# TLR10, Toll-like receptor 10, Homo sapiens

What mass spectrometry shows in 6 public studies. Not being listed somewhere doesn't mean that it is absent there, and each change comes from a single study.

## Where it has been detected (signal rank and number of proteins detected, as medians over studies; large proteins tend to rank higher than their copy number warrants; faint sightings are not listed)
• hTERT RPE-1 cells [rank 970 of 3800 (1 study)]

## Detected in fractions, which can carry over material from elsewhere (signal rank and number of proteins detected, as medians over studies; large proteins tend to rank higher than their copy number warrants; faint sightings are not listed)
• EBV B lymphoblastoid cells, cell surface [rank 540 of 2700 (1 study)]

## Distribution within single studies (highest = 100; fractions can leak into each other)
• EBV B lymphoblastoid cells cell surface 100
• COG-LL-356h cells 100, CCRF-SB cells 78, Kasumi-9 cells 59, MN-60 cells 59, down to 697 cells 6

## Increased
• TLR10 overexpression vs mock control, both in growth medium (day 0) [human ASC/TERT1 adipose-derived mesenchymal stem cells overexpressing TLR10 vs human ASC/TERT1 adipose-derived mesenchymal stem cells carrying an empty vector]: quantified only in TLR10 day 0 (n=3)
• EBV infection (2 days) vs uninfected [primary B cells isolated from human peripheral blood and cultured]: 3.9x (n=3)
• EBV infection (4 days) vs uninfected [primary B cells isolated from human peripheral blood and cultured]: 1.9x (n=3)
• EBV infection (7 days) vs uninfected [primary B cells isolated from human peripheral blood and cultured]: 1.7x (n=3)
• EBV infection (14 days) vs uninfected [primary B cells isolated from human peripheral blood and cultured]: 1.7x (n=3)

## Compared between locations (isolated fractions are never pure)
• RS4;11 B-ALL cells vs EBV B lymphoblastoid cells [Homo sapiens cell surface]: quantified only in EBV B cells (n=3)

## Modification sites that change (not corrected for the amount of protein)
• S677 phosphorylation (Q9BXR5): 30 min anti-IgM stimulation vs unstimulated, both with DMSO solvent [human BL-2 Burkitt lymphoma cells]: 3.7x higher (n=2)